**BGLU1 (Beta-glucosidase 1), Oryza sativa**

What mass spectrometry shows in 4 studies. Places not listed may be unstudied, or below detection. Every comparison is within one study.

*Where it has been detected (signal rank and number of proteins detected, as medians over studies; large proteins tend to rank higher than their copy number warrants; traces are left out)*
• seed — no. 970 of 6000 (1 study)
• leaf — no. 3100 of 6800 (4 studies, 1500 to 5200)

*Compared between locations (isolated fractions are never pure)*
• Oryza sativa | seed vs leaf | 10-fold higher (n=3)